Gdf15 – Growth/differentiation factor 15, Mus musculus

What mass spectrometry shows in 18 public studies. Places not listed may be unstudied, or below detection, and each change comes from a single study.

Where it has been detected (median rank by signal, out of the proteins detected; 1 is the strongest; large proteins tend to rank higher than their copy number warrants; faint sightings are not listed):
- podocytes	#1700 of 7400 (1 study)
- reprogrammed hepatocytes	#1500 of 3800 (1 study)
- mIMCD3 cells	#2600 of 5400 (1 study)
- BV-2 cells	#4000 of 8100 (1 study)
- hepatocytes	#4100 of 7700 (2 studies, 2900 to 5200)
- hepatoma cells	#5100 of 8600 (1 study)

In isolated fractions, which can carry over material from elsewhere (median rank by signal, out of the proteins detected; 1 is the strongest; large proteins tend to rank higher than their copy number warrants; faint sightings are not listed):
- reprogrammed hepatocytes, culture medium	#150 of 1700 (1 study)
- 9091 pancreatic cancer cells, culture medium	#660 of 2700 (1 study)
- brain endothelial cells, extracellular vesicles	#970 of 4900 (1 study)
- gonadal white adipocytes, culture medium	#1200 of 6900 (1 study)
- cancer-associated fibroblasts, culture medium	#950 of 3400 (1 study)

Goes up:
- methyl beta-cyclodextrin (6 h) vs vehicle [membrane fraction of bone marrow cells from INR leukemic mice cultured ex vivo]: 2x (n=3)
- methyl beta-cyclodextrin (24 h) vs vehicle [membrane fraction of bone marrow cells from INR leukemic mice cultured ex vivo]: 7.1x (n=3)
- Compound 27 Elovl1 inhibitor (5 days) vs vehicle [cytoplasmic fraction of bone marrow cells from INR leukemic mice co-cultured with bone marrow endothelial cells]: 1.9x (n=3)
- sorafenib vs DMSO [C2C12 mouse myotubes]: quantified only in Sorafenib (n=3)
- 6-AN/Cys@ZIF-8 (24 h) vs untreated [mouse Hepa1-6 hepatoma cells]: quantified only in 6-AN/Cys@ZIF-8 (n=4)
- doxycycline-induced ERG expression vs untreated [secreted proteins in conditioned medium of mouse prostate organoids carrying a doxycycline-inducible ERG vector]: 3.2x (n=4)

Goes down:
- trametinib plus nintedanib (7 days) vs untreated [secreted proteins in concentrated culture supernatant of mouse 9091 pancreatic cancer cells]: quantified only in 9091 control (n=3)
- medium from Atg7 knockout adipocytes vs medium from wild type adipocytes, both on high-fat diet [medium conditioned for 24 h by gonadal white adipose tissue adipocytes from high-fat-diet-fed mice]: 4x (n=4)
- ethanol vs untreated, in Bbs4 knockout cells [mouse kidney medullary (KM) cells]: quantified only in Bbs4 KO untreated (n=3)
- Ndufs4 knockout vs non-targeting control [allograft tumors of mouse melanoma cells grown in C57BL/6 mice]: 2.4x (n=4)

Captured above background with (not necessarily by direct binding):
- SSBP1 antibody vs PABPC1 antibody [antibody-guided proximity-labeling pull-downs from mouse RAW264.7 macrophage cells]: 4.3x (n=3)